== Dihydrolipoyl dehydrogenase (CgPICR_020079), Cricetulus griseus ==

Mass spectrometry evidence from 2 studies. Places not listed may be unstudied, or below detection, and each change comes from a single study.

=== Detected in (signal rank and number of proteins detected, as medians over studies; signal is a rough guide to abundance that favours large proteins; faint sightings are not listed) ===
- CHO cells	rank 89 of 1100 (1 study)
- V79 cells	rank 390 of 2200 (1 study)

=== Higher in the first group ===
- concentrated feed (hyperosmolality) vs control medium addition, day 6, in CHO DP-12 cells in fed-batch suspension culture, day 6: 1.6-fold (n=4)
- concentrated feed (hyperosmolality) vs control medium addition, day 8, in CHO DP-12 cells in fed-batch suspension culture, day 8: 2-fold (n=4)